Proteins co-purifying with YFP-PML bodies versus control pull-downs in untreated human U2OS cells

PML is a nuclear protein that scaffolds PML nuclear bodies, which recruit many partners including SUMO and SUMO-binding proteins. U2OS osteosarcoma cells lacking PML were reconstituted with YFP-tagged PML isoform V, and PML bodies were captured from sonicated nuclear extracts with anti-GFP nanobody beads. Parallel purifications from wild-type U2OS cells, whose untagged PML is not captured, show which proteins bind the beads nonspecifically.

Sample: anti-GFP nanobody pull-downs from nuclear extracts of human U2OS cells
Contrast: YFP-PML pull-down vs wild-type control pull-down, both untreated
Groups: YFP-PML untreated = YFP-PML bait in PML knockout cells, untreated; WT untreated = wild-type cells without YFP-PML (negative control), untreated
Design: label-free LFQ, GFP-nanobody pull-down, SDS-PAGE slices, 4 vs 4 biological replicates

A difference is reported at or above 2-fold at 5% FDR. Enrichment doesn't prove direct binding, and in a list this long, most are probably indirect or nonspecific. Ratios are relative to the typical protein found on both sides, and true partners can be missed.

Of 1919 proteins compared, 307 were enriched.

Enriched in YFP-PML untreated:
PML – Protein PML	480-fold, 4/4 agree, q=3e-10
SETX – Probable helicase senataxin	170-fold, 4/4 agree, q=2e-06
PIAS3 – E3 SUMO-protein ligase PIAS3	88-fold, 4/4 agree, q=3e-07
RPS7 – Small ribosomal subunit protein eS7	43-fold, 4/4 agree, q=0.01
RPS11 – Small ribosomal subunit protein uS17	43-fold, 4/4 agree, q=0.005
SUMO2_Fragment_2_SUMO2	41-fold, 4/4 agree, q=6e-06
GCN1 – Stalled ribosome sensor GCN1	36-fold, 4/4 agree, q=7e-06
SUMO3_Fragment_3_SUMO2	30-fold, 4/4 agree, q=2e-07
ZMYM2 – Zinc finger MYM-type protein 2	29-fold, 4/4 agree, q=3e-07
RPS9 – Small ribosomal subunit protein uS4	21-fold, 4/4 agree, q=3e-07
ZC3HAV1L – Zinc finger CCCH-type antiviral protein 1-like	18-fold, 4/4 agree, q=2e-06
IPO5 – Importin-5	17-fold, 4/4 agree, q=3e-07
PIAS1 – E3 SUMO-protein ligase PIAS1	15-fold, 4/4 agree, q=4e-07
PFKL – ATP-dependent 6-phosphofructokinase, liver type	13-fold, 4/4 agree, q=0.0001
LPCAT3 – Lysophospholipid acyltransferase 5	12-fold, 4/4 agree, q=7e-06
HSPD1 – 60 kDa heat shock protein, mitochondrial	12-fold, 4/4 agree, q=2e-05
RPL12 – Large ribosomal subunit protein uL11	11-fold, 4/4 agree, q=0.003
RPL7A – Large ribosomal subunit protein eL8	10-fold, 4/4 agree, q=5e-06
TUBB6 – Tubulin beta-6 chain	10-fold, 4/4 agree, q=5e-07
RECQL – ATP-dependent DNA helicase Q1	9.6-fold, 4/4 agree, q=6e-06
RNF213 – E3 ubiquitin-protein ligase RNF213	9.4-fold, 4/4 agree, q=3e-05
GAPDH – Glyceraldehyde-3-phosphate dehydrogenase	9.4-fold, 4/4 agree, q=1e-05
RPS2 – Small ribosomal subunit protein uS5	9.2-fold, 4/4 agree, q=0.0007
MORC3 – MORC family CW-type zinc finger protein 3	8.7-fold, 4/4 agree, q=3e-05
NOLC1 – Nucleolar and coiled-body phosphoprotein 1	8.6-fold, 4/4 agree, q=0.0002
PELP1 – Proline-, glutamic acid- and leucine-rich protein 1	8.3-fold, 4/4 agree, q=3e-07
INTS1 – Integrator complex subunit 1	8-fold, 4/4 agree, q=0.001
PKP2 – Plakophilin-2	7.7-fold, 4/4 agree, q=8e-06
RPL18A – Large ribosomal subunit protein eL20	7.5-fold, 4/4 agree, q=0.0001
RSL1D1 – Ribosomal L1 domain-containing protein 1	7.3-fold, 4/4 agree, q=0.0003
MDN1 – Midasin	7.1-fold, 4/4 agree, q=7e-06
BRAT1 – Integrator complex assembly factor BRAT1	7-fold, 4/4 agree, q=3e-05
RNF216 – E3 ubiquitin-protein ligase RNF216	6.9-fold, 4/4 agree, q=1e-05
SENP1 – Sentrin-specific protease 1	6.8-fold, 4/4 agree, q=3e-06
TRIM22 – E3 ubiquitin-protein ligase TRIM22	6.7-fold, 4/4 agree, q=8e-07
RPL15 – Large ribosomal subunit protein eL15	6.6-fold, 4/4 agree, q=0.0002
MAGED2 – Melanoma-associated antigen D2	6.6-fold, 4/4 agree, q=0.0003
VCP – Transitional endoplasmic reticulum ATPase	6.6-fold, 4/4 agree, q=0.0001
MYO6 – Unconventional myosin-VI	6.3-fold, 4/4 agree, q=2e-06
FHL2 – Four and a half LIM domains protein 2	6.1-fold, 4/4 agree, q=8e-05
RPL18 – Large ribosomal subunit protein eL18	6.1-fold, 4/4 agree, q=3e-07
RRP12 – RRP12-like protein	5.9-fold, 4/4 agree, q=1e-05
PTRH2 – Peptidyl-tRNA hydrolase 2, mitochondrial	5.9-fold, 4/4 agree, q=0.008
NOP2 – 28S rRNA (cytosine(4447)-C(5))-methyltransferase	5.8-fold, 4/4 agree, q=3e-06
RPL11 – Large ribosomal subunit protein uL5	5.7-fold, 4/4 agree, q=0.0003
UBR5 – E3 ubiquitin-protein ligase UBR5	5.7-fold, 4/4 agree, q=0.0004
SENP2 – Sentrin-specific protease 2	5.7-fold, 4/4 agree, q=5e-05
PSMD2 – 26S proteasome non-ATPase regulatory subunit 2	5.6-fold, 4/4 agree, q=8e-05
RPS6 – Small ribosomal subunit protein eS6	5.6-fold, 4/4 agree, q=0.0002
RBM8A – RNA-binding protein 8A	5.4-fold, 4/4 agree, q=0.004
RAD50 – DNA repair protein RAD50	5.3-fold, 4/4 agree, q=6e-06
CAV1 – Caveolin-1	5.2-fold, 4/4 agree, q=8e-05
HP1BP3 – Heterochromatin protein 1-binding protein 3	5.2-fold, 4/4 agree, q=0.0001
MYO1D – Unconventional myosin-Id	5.1-fold, 4/4 agree, q=2e-06
NOL9 – Polynucleotide 5'-hydroxyl-kinase NOL9	5-fold, 4/4 agree, q=2e-06
MACROH2A1 – Core histone macro-H2A.1	5-fold, 4/4 agree, q=0.001
H2AC20/H2AC18/H2AC14/… – Histone H2A type 2-C	5-fold, 4/4 agree, q=0.009
RPL8 – Large ribosomal subunit protein uL2	4.9-fold, 4/4 agree, q=0.0003
SUMO1 – Small ubiquitin-related modifier 1	4.9-fold, 4/4 agree, q=4e-06
SLC25A24 – Mitochondrial adenyl nucleotide antiporter SLC25A24	4.9-fold, 4/4 agree, q=6e-06
MACROH2A2 – Core histone macro-H2A.2	4.7-fold, 4/4 agree, q=9e-05
PLCD3 – 1-phosphatidylinositol 4,5-bisphosphate phosphodiesterase delta-3	4.7-fold, 4/4 agree, q=0.0004
THOC2 – THO complex subunit 2	4.7-fold, 4/4 agree, q=3e-05
TRIM33 – E3 ubiquitin-protein ligase TRIM33	4.6-fold, 4/4 agree, q=9e-06
RPL27A – Large ribosomal subunit protein uL15	4.6-fold, 4/4 agree, q=0.05
MYBBP1A – Myb-binding protein 1A	4.5-fold, 4/4 agree, q=5e-05
RPL13A – Large ribosomal subunit protein uL13	4.5-fold, 4/4 agree, q=0.0001
SYMPK – Symplekin	4.5-fold, 4/4 agree, q=9e-06
DNAJB2 – DnaJ homolog subfamily B member 2	4.4-fold, 4/4 agree, q=6e-06
GMPPA – Mannose-1-phosphate guanylyltransferase regulatory subunit alpha	4.3-fold, 4/4 agree, q=2e-05
INTS3 – Integrator complex subunit 3	4.3-fold, 4/4 agree, q=4e-05
RPL13 – Large ribosomal subunit protein eL13	4.3-fold, 4/4 agree, q=7e-05
ARMCX2 – Armadillo repeat-containing X-linked protein 2	4.2-fold, 4/4 agree, q=2e-05
FDFT1 – Squalene synthase	4.2-fold, 4/4 agree, q=0.0001
PARP9 – Protein mono-ADP-ribosyltransferase PARP9	4.2-fold, 4/4 agree, q=0.0001
RPL4 – Large ribosomal subunit protein uL4	4.2-fold, 4/4 agree, q=2e-05
HM13 – Signal peptide peptidase	4.1-fold, 4/4 agree, q=0.001
SAP18 – Histone deacetylase complex subunit SAP18	4.1-fold, 4/4 agree, q=0.0003
RPL7 – Large ribosomal subunit protein uL30	4.1-fold, 4/4 agree, q=7e-05
TUBB3 – Tubulin beta-3 chain	4-fold, 4/4 agree, q=0.0004
MLH1 – DNA mismatch repair protein Mlh1	3.9-fold, 4/4 agree, q=0.0006
RPL6 – Large ribosomal subunit protein eL6	3.9-fold, 4/4 agree, q=0.0007
RPL21 – Large ribosomal subunit protein eL21	3.9-fold, 4/4 agree, q=6e-06
TRIM21 – E3 ubiquitin-protein ligase TRIM21	3.9-fold, 4/4 agree, q=6e-05
MAGEB2 – Melanoma-associated antigen B2	3.8-fold, 4/4 agree, q=1e-05
FASN – Fatty acid synthase	3.8-fold, 4/4 agree, q=2e-05
LAS1L – Ribosomal biogenesis protein LAS1L	3.8-fold, 4/4 agree, q=0.0001
RASA4/RASA4B – Ras GTPase-activating protein 4	3.8-fold, 4/4 agree, q=2e-05
ANAPC7 – Anaphase-promoting complex subunit 7	3.8-fold, 4/4 agree, q=6e-05
RNF111 – E3 ubiquitin-protein ligase Arkadia	3.8-fold, 4/4 agree, q=9e-05
NCL – Nucleolin	3.8-fold, 4/4 agree, q=7e-05
TEX10 – Testis-expressed protein 10	3.8-fold, 4/4 agree, q=0.0003
EEF2 – Elongation factor 2	3.8-fold, 4/4 agree, q=0.0001
RRS1 – Ribosome biogenesis regulatory protein homolog	3.8-fold, 4/4 agree, q=0.0001
TUBA1C – Tubulin alpha-1C chain	3.8-fold, 4/4 agree, q=0.0001
LDHA – L-lactate dehydrogenase A chain	3.7-fold, 4/4 agree, q=0.0002
CHTF18 – Chromosome transmission fidelity protein 18 homolog	3.7-fold, 4/4 agree, q=0.0003
PXN – Paxillin	3.6-fold, 4/4 agree, q=0.0001
NAT10 – RNA cytidine acetyltransferase	3.6-fold, 4/4 agree, q=2e-06
AKAP8L – A-kinase anchor protein 8-like	3.6-fold, 4/4 agree, q=0.0002
MDH1 – Malate dehydrogenase, cytoplasmic	3.6-fold, 4/4 agree, q=1e-05
RPL3 – Large ribosomal subunit protein uL3	3.6-fold, 4/4 agree, q=3e-05
DTX3L – E3 ubiquitin-protein ligase DTX3L	3.5-fold, 4/4 agree, q=2e-06
RPS4X – Small ribosomal subunit protein eS4, X isoform	3.5-fold, 4/4 agree, q=0.002
EXD2 – Exonuclease 3'-5' domain-containing protein 2	3.5-fold, 4/4 agree, q=4e-05
H2BC13/H2BC14/H2BC15/… – Histone H2B type 1-L	3.4-fold, 4/4 agree, q=0.01
LPCAT1 – Lysophosphatidylcholine acyltransferase 1	3.4-fold, 4/4 agree, q=0.007
BAG2 – BAG family molecular chaperone regulator 2	3.4-fold, 4/4 agree, q=3e-06
ZMYM3 – Zinc finger MYM-type protein 3	3.4-fold, 4/4 agree, q=2e-05
DDX46 – Probable ATP-dependent RNA helicase DDX46	3.3-fold, 4/4 agree, q=6e-06
TRIM28 – Transcription intermediary factor 1-beta	3.3-fold, 4/4 agree, q=4e-06
ATP5PO – ATP synthase peripheral stalk subunit OSCP, mitochondrial	3.3-fold, 4/4 agree, q=0.005
MED14 – Mediator of RNA polymerase II transcription subunit 14	3.3-fold, 4/4 agree, q=0.003
PSMC6 – 26S proteasome regulatory subunit 10B	3.3-fold, 4/4 agree, q=0.0004
EZHIP – EZH inhibitory protein	3.3-fold, 4/4 agree, q=2e-05
CAVIN1 – Caveolae-associated protein 1	3.3-fold, 4/4 agree, q=0.0006
PIAS2 – E3 SUMO-protein ligase PIAS2	3.2-fold, 4/4 agree, q=0.001
SFXN4 – Sideroflexin-4	3.2-fold, 4/4 agree, q=0.0001
FAF2 – FAS-associated factor 2	3.2-fold, 4/4 agree, q=0.0006
RPL19 – Large ribosomal subunit protein eL19	3.2-fold, 4/4 agree, q=0.0002
TRIP6 – Thyroid receptor-interacting protein 6	3.2-fold, 4/4 agree, q=0.0001
SLC25A5 – ADP/ATP translocase 2	3.1-fold, 4/4 agree, q=1e-05
RPL24 – Large ribosomal subunit protein eL24	3.1-fold, 4/4 agree, q=2e-05
FTSJ3 – pre-rRNA 2'-O-ribose RNA methyltransferase FTSJ3	3.1-fold, 4/4 agree, q=0.002
H3C15 – Histone H3.2	3.1-fold, 4/4 agree, q=0.0003
CTPS1 – CTP synthase 1	3.1-fold, 4/4 agree, q=0.0001
RPL14 – Large ribosomal subunit protein eL14	3.1-fold, 4/4 agree, q=0.0002
SLC7A5 – Large neutral amino acids transporter small subunit 1	3.1-fold, 4/4 agree, q=0.0006
CAPN1 – Calpain-1 catalytic subunit	3.1-fold, 4/4 agree, q=0.003
PNPLA6 – Patatin-like phospholipase domain-containing protein 6	3-fold, 4/4 agree, q=0.0007
INTS12 – Integrator complex subunit 12	3-fold, 4/4 agree, q=0.0003
KCTD10 – BTB/POZ domain-containing adapter for CUL3-mediated RhoA degradation protein 3	3-fold, 4/4 agree, q=0.0005
INTS6 – Integrator complex subunit 6	3-fold, 4/4 agree, q=3e-05
URB2 – Unhealthy ribosome biogenesis protein 2 homolog	3-fold, 4/4 agree, q=0.001
EIF3L – Eukaryotic translation initiation factor 3 subunit L	3-fold, 4/4 agree, q=5e-05
PSMC5 – 26S proteasome regulatory subunit 8	3-fold, 4/4 agree, q=0.0003
MED16 – Mediator of RNA polymerase II transcription subunit 16	3-fold, 4/4 agree, q=0.0004
CDC27 – Cell division cycle protein 27 homolog	3-fold, 4/4 agree, q=0.0009
BAIAP2L1 – BAR/IMD domain-containing adapter protein 2-like 1	3-fold, 4/4 agree, q=0.0004
RRBP1 – Ribosome-binding protein 1	3-fold, 4/4 agree, q=3e-05
PC – Pyruvate carboxylase, mitochondrial	2.9-fold, 4/4 agree, q=0.0001
RPS27A – Ubiquitin-ribosomal protein eS31 fusion protein	2.9-fold, 4/4 agree, q=4e-06
MCM2 – DNA replication licensing factor MCM2	2.9-fold, 4/4 agree, q=0.0006
ZNF516 – Zinc finger protein 516	2.9-fold, 4/4 agree, q=3e-05
PPP2R1A – Serine/threonine-protein phosphatase 2A 65 kDa regulatory subunit A alpha isoform	2.9-fold, 4/4 agree, q=0.02
RPS5 – Small ribosomal subunit protein uS7	2.9-fold, 4/4 agree, q=0.0003
KDM3B – Lysine-specific demethylase 3B	2.9-fold, 4/4 agree, q=0.0006
RRP1 – Ribosomal RNA processing protein 1 homolog A	2.9-fold, 4/4 agree, q=0.002
FAM120A – Constitutive coactivator of PPAR-gamma-like protein 1	2.9-fold, 4/4 agree, q=0.0001
MTCH2 – Mitochondrial carrier homolog 2	2.9-fold, 4/4 agree, q=2e-05
ARMCX1 – Armadillo repeat-containing X-linked protein 1	2.9-fold, 4/4 agree, q=0.001
DVL3 – Segment polarity protein dishevelled homolog DVL-3	2.8-fold, 4/4 agree, q=0.0001
NOP14 – Nucleolar protein 14	2.8-fold, 4/4 agree, q=0.0005
FSCN1 – Fascin	2.8-fold, 4/4 agree, q=0.0001
TNFAIP1 – BTB/POZ domain-containing adapter for CUL3-mediated RhoA degradation protein 2	2.8-fold, 4/4 agree, q=6e-06
HSDL1 – Inactive hydroxysteroid dehydrogenase-like protein 1	2.8-fold, 4/4 agree, q=0.001
RAB10 – Ras-related protein Rab-10	2.8-fold, 4/4 agree, q=0.003
MT-CO2 – Cytochrome c oxidase subunit 2	2.8-fold, 4/4 agree, q=0.009
DDX54 – ATP-dependent RNA helicase DDX54	2.8-fold, 4/4 agree, q=0.001
MTHFD1 – C-1-tetrahydrofolate synthase, cytoplasmic	2.8-fold, 4/4 agree, q=0.0001
PSMC4 – 26S proteasome regulatory subunit 6B	2.8-fold, 4/4 agree, q=0.0003
MBOAT7 – Membrane-bound acylglycerophosphatidylinositol O-acyltransferase MBOAT7	2.7-fold, 4/4 agree, q=6e-05
NSF – Vesicle-fusing ATPase	2.7-fold, 4/4 agree, q=4e-05
VPS35 – Vacuolar protein sorting-associated protein 35	2.7-fold, 4/4 agree, q=0.007
PHB1 – Prohibitin 1	2.7-fold, 4/4 agree, q=0.0003
ZMYM4 – Zinc finger MYM-type protein 4	2.7-fold, 4/4 agree, q=0.0001
UTP20 – Small subunit processome component 20 homolog	2.7-fold, 4/4 agree, q=0.0001
ACSL4 – Long-chain-fatty-acid--CoA ligase 4	2.7-fold, 4/4 agree, q=0.0001
SLC25A4 – ADP/ATP translocase 1	2.7-fold, 4/4 agree, q=0.002
SLC2A1 – Solute carrier family 2, facilitated glucose transporter member 1	2.7-fold, 4/4 agree, q=0.001
RPL7L1 – Ribosomal protein uL30-like	2.6-fold, 4/4 agree, q=0.02
SLC25A13 – Electrogenic aspartate/glutamate antiporter SLC25A13, mitochondrial	2.6-fold, 4/4 agree, q=0.002
SRSF11 – Serine/arginine-rich splicing factor 11	2.6-fold, 4/4 agree, q=0.008
NDUFS8 – NADH dehydrogenase [ubiquinone] iron-sulfur protein 8, mitochondrial	2.6-fold, 4/4 agree, q=0.003
PBXIP1 – Pre-B-cell leukemia transcription factor-interacting protein 1	2.6-fold, 4/4 agree, q=0.002
ANKFY1 – Rabankyrin-5	2.6-fold, 4/4 agree, q=0.0001
MAP1S – Microtubule-associated protein 1S	2.6-fold, 4/4 agree, q=0.0002
TM9SF3 – Transmembrane 9 superfamily member 3	2.5-fold, 4/4 agree, q=0.0005
COPG1 – Coatomer subunit gamma-1	2.5-fold, 4/4 agree, q=0.02
WFS1 – Wolframin	2.5-fold, 4/4 agree, q=0.002
GTF3C3 – General transcription factor 3C polypeptide 3	2.5-fold, 4/4 agree, q=0.0002
STT3A – Dolichyl-diphosphooligosaccharide--protein glycosyltransferase subunit STT3A	2.5-fold, 4/4 agree, q=0.01
KRT18 – Keratin, type I cytoskeletal 18	2.5-fold, 4/4 agree, q=8e-06
XRCC5 – X-ray repair cross-complementing protein 5	2.5-fold, 4/4 agree, q=0.002
NKRF – NF-kappa-B-repressing factor	2.5-fold, 4/4 agree, q=0.0004
DNAJC13 – DnaJ homolog subfamily C member 13	2.5-fold, 4/4 agree, q=0.0006
LIMS1 – LIM and senescent cell antigen-like-containing domain protein 1	2.5-fold, 4/4 agree, q=1e-05
CHCHD6 – MICOS complex subunit MIC25	2.5-fold, 4/4 agree, q=0.0002
FBXL18 – F-box/LRR-repeat protein 18	2.5-fold, 4/4 agree, q=0.004
PRPF6 – Pre-mRNA-processing factor 6	2.5-fold, 4/4 agree, q=4e-05
SENP3 – Sentrin-specific protease 3	2.5-fold, 4/4 agree, q=0.0006
LRPPRC – Leucine-rich PPR motif-containing protein, mitochondrial	2.4-fold, 4/4 agree, q=4e-05
THOC1 – THO complex subunit 1	2.4-fold, 4/4 agree, q=0.0006
RPF2 – Ribosome production factor 2 homolog	2.4-fold, 4/4 agree, q=2e-05
ATP2A2 – Sarcoplasmic/endoplasmic reticulum calcium ATPase 2	2.4-fold, 4/4 agree, q=0.0002
SLC25A22 – Mitochondrial glutamate carrier 1	2.4-fold, 4/4 agree, q=2e-05
EIF4G2 – Eukaryotic translation initiation factor 4 gamma 2	2.4-fold, 4/4 agree, q=5e-05
CSRP1 – Cysteine and glycine-rich protein 1	2.4-fold, 4/4 agree, q=0.0002
HLTF – Helicase-like transcription factor	2.4-fold, 4/4 agree, q=0.0004
TUBA3D/TUBA3C/TUBA3E – Tubulin alpha-3D chain	2.4-fold, 4/4 agree, q=0.003
PHC1 – Polyhomeotic-like protein 1	2.4-fold, 4/4 agree, q=0.0007
PAPSS1 – Bifunctional 3'-phosphoadenosine 5'-phosphosulfate synthase 1	2.4-fold, 4/4 agree, q=0.003
IRF2BP1 – Interferon regulatory factor 2-binding protein 1	2.4-fold, 4/4 agree, q=6e-05
PDS5A – Sister chromatid cohesion protein PDS5 homolog A	2.3-fold, 4/4 agree, q=0.0004
PRKDC – DNA-dependent protein kinase catalytic subunit	2.3-fold, 4/4 agree, q=0.0002
ZBTB25 – Zinc finger and BTB domain-containing protein 25	2.3-fold, 4/4 agree, q=0.003
STT3B – Dolichyl-diphosphooligosaccharide--protein glycosyltransferase subunit STT3B	2.3-fold, 4/4 agree, q=0.002
ABCF2 – ATP-binding cassette sub-family F member 2	2.3-fold, 4/4 agree, q=0.0001
ATAD1 – Outer mitochondrial transmembrane helix translocase	2.3-fold, 4/4 agree, q=0.02
PAPSS2 – Bifunctional 3'-phosphoadenosine 5'-phosphosulfate synthase 2	2.3-fold, 4/4 agree, q=0.0002
EIF3C/EIF3CL – Eukaryotic translation initiation factor 3 subunit C	2.3-fold, 4/4 agree, q=0.0003
EHD1 – EH domain-containing protein 1	2.3-fold, 4/4 agree, q=0.0001
POR – NADPH--cytochrome P450 reductase	2.3-fold, 4/4 agree, q=0.003
ARMCX3 – Armadillo repeat-containing X-linked protein 3	2.3-fold, 4/4 agree, q=0.0002
RPS8 – Small ribosomal subunit protein eS8	2.3-fold, 4/4 agree, q=0.0004
MSH6 – DNA mismatch repair protein Msh6	2.2-fold, 4/4 agree, q=0.02
EIF2B4 – Translation initiation factor eIF2B subunit delta	2.2-fold, 4/4 agree, q=7e-05
STAG2 – Cohesin subunit SA-2	2.2-fold, 4/4 agree, q=0.01
LASP1 – LIM and SH3 domain protein 1	2.2-fold, 4/4 agree, q=0.008
DERA – Deoxyribose-phosphate aldolase	2.2-fold, 4/4 agree, q=0.003
NOP53 – Ribosome biogenesis protein NOP53	2.2-fold, 4/4 agree, q=0.0002
CRTC2 – CREB-regulated transcription coactivator 2	2.2-fold, 4/4 agree, q=0.006
NCLN – BOS complex subunit NCLN	2.2-fold, 4/4 agree, q=0.001
RBM28 – RNA-binding protein 28	2.2-fold, 4/4 agree, q=0.009
CAD – Multifunctional protein CAD	2.2-fold, 4/4 agree, q=0.0006
CCAR2 – Cell cycle and apoptosis regulator protein 2	2.2-fold, 4/4 agree, q=0.0006
CXXC1 – CXXC-type zinc finger protein 1	2.1-fold, 4/4 agree, q=0.004
ZNF687 – Zinc finger protein 687	2.1-fold, 4/4 agree, q=9e-05
MLF2 – Myeloid leukemia factor 2	2.1-fold, 4/4 agree, q=0.002
LMO7 – LIM domain only protein 7	2.1-fold, 4/4 agree, q=0.0002
MARS1 – Methionine--tRNA ligase, cytoplasmic	2.1-fold, 4/4 agree, q=0.002
RRP1B – Ribosomal RNA processing protein 1 homolog B	2.1-fold, 4/4 agree, q=0.0002
DCAF1 – DDB1- and CUL4-associated factor 1	2.1-fold, 4/4 agree, q=0.004
ZBTB20 – Zinc finger and BTB domain-containing protein 20	2.1-fold, 4/4 agree, q=0.004
NELFB – Negative elongation factor B	2.1-fold, 4/4 agree, q=0.005
ZNF512 – Zinc finger protein 512	2.1-fold, 4/4 agree, q=0.004
RPLP0/RPLP0P6 – Large ribosomal subunit protein uL10	2.1-fold, 4/4 agree, q=0.0002
SLC3A2 – Amino acid transporter heavy chain SLC3A2	2.1-fold, 4/4 agree, q=0.03
KRT8 – Keratin, type II cytoskeletal 8	2.1-fold, 4/4 agree, q=4e-05
YBX1 – Y-box-binding protein 1	2.1-fold, 4/4 agree, q=0.003
COPA – Coatomer subunit alpha	2.1-fold, 4/4 agree, q=0.0003
KRR1 – KRR1 small subunit processome component homolog	2.1-fold, 4/4 agree, q=0.02
HK2 – Hexokinase-2	2.1-fold, 4/4 agree, q=0.004
CCT3 – T-complex protein 1 subunit gamma	2.1-fold, 4/4 agree, q=0.004
RPL10 – Large ribosomal subunit protein uL16	2.1-fold, 4/4 agree, q=0.0007
INTS10 – Integrator complex subunit 10	2.1-fold, 4/4 agree, q=0.0007
ANAPC1 – Anaphase-promoting complex subunit 1	2.1-fold, 4/4 agree, q=0.002
TUBA1B/TUBA4A – Tubulin alpha-1B chain	2-fold, 4/4 agree, q=3e-05
HSPA8 – Heat shock cognate 71 kDa protein	2-fold, 4/4 agree, q=0.0001
NOP58 – Nucleolar protein 58	2-fold, 4/4 agree, q=0.001
KPNA6 – Importin subunit alpha-7	2-fold, 4/4 agree, q=0.001
NEK7 – Serine/threonine-protein kinase Nek7	2-fold, 4/4 agree, q=0.002
ATAT1 – Alpha-tubulin N-acetyltransferase 1	2-fold, 4/4 agree, q=0.04
DDX27 – Probable ATP-dependent RNA helicase DDX27	2-fold, 4/4 agree, q=0.001
SLC25A3 – Solute carrier family 25 member 3	2-fold, 4/4 agree, q=0.0006
USP22 – Ubiquitin carboxyl-terminal hydrolase 22	2-fold, 4/4 agree, q=0.0003
NSA2 – Ribosome biogenesis protein NSA2 homolog	2-fold, 4/4 agree, q=0.009
TBL2 – Transducin beta-like protein 2	2-fold, 4/4 agree, q=0.0003
SMC2 – Structural maintenance of chromosomes protein 2	2-fold, 4/4 agree, q=0.002
EIF4A1 – Eukaryotic initiation factor 4A-I	2-fold, 4/4 agree, q=0.0001

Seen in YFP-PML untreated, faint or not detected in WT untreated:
PML_Fragment_100_SUMO2	4/4 replicates
RPS10 – Small ribosomal subunit protein eS10	4/4 replicates
SLFN5 – Schlafen family member 5	4/4 replicates
DERL1 – Derlin-1	4/4 replicates
RPL26/RPL26L1 – Large ribosomal subunit protein uL24	4/4 replicates
OAS1 – 2'-5'-oligoadenylate synthase 1	4/4 replicates
LONP1 – Lon protease homolog, mitochondrial	4/4 replicates
PGK1 – Phosphoglycerate kinase 1	4/4 replicates
SIMC1 – SUMO-interacting motif-containing protein 1	4/4 replicates
PSMD7 – 26S proteasome non-ATPase regulatory subunit 7	4/4 replicates
BAG3 – BAG family molecular chaperone regulator 3	4/4 replicates
PIGU – GPI-anchor transamidase component PIGU	4/4 replicates
GOLT1B – Vesicle transport protein GOT1B	4/4 replicates
TAP2 – Antigen peptide transporter 2	4/4 replicates
OAS3 – 2'-5'-oligoadenylate synthase 3	4/4 replicates
CDK18 – Cyclin-dependent kinase 18	4/4 replicates
MED24 – Mediator of RNA polymerase II transcription subunit 24	4/4 replicates
WRNIP1 – ATPase WRNIP1	4/4 replicates
PTPMT1 – Phosphatidylglycerophosphatase and protein-tyrosine phosphatase 1	4/4 replicates
USP5 – Ubiquitin carboxyl-terminal hydrolase 5	4/4 replicates
AASS – Alpha-aminoadipic semialdehyde synthase, mitochondrial	4/4 replicates
CSE1L – Exportin-2	4/4 replicates
H1-2 – Histone H1.2	4/4 replicates
PARP14 – Protein mono-ADP-ribosyltransferase PARP14	4/4 replicates
TRIM24 – Transcription intermediary factor 1-alpha	4/4 replicates
STOM – Stomatin	4/4 replicates
SFXN2 – Sideroflexin-2	4/4 replicates
HSPB8 – Heat shock protein beta-8	4/4 replicates
PKP3 – Plakophilin-3	4/4 replicates
HUWE1 – E3 ubiquitin-protein ligase HUWE1	4/4 replicates
ITPR2 – Inositol 1,4,5-trisphosphate-gated calcium channel ITPR2	4/4 replicates
TRAF2 – TNF receptor-associated factor 2	4/4 replicates
SQOR – Sulfide:quinone oxidoreductase, mitochondrial	4/4 replicates
GSTO1 – Glutathione S-transferase omega-1	4/4 replicates
ACSL1 – Long-chain-fatty-acid--CoA ligase 1	4/4 replicates
MMS19 – MMS19 nucleotide excision repair protein homolog	4/4 replicates
MCRIP2 – MAPK regulated corepressor interacting protein 2	4/4 replicates
PSMD14 – 26S proteasome non-ATPase regulatory subunit 14	4/4 replicates
CBR1 – Carbonyl reductase [NADPH] 1	4/4 replicates
PATL1 – Protein PAT1 homolog 1	4/4 replicates
AP3D1 – AP-3 complex subunit delta-1	4/4 replicates
PCCB – Propionyl-CoA carboxylase beta chain, mitochondrial	4/4 replicates
HMOX1 – Heme oxygenase 1	4/4 replicates
INTS5 – Integrator complex subunit 5	4/4 replicates
CCDC51 – Mitochondrial potassium channel	4/4 replicates
NCAPG – Condensin complex subunit 3	4/4 replicates
TNPO1 – Transportin-1	4/4 replicates

PML itself leads the list, followed by senataxin (SETX) and the SUMO E3 ligase PIAS3; the SUMO E3 ligase PIAS1 and SUMO2/3 peptides are also strongly enriched, which fits the SUMO-rich nature of PML bodies. Several ribosomal proteins, histones and abundant cytoplasmic enzymes such as GAPDH and PGK1 also co-purify; in a nuclear-body pull-down these are more likely sticky or co-aggregating proteins than true body components. The comparison is between a knockout line reconstituted with the tagged protein and the parental line, so the values reflect what co-purifies with the bait rather than cellular abundance.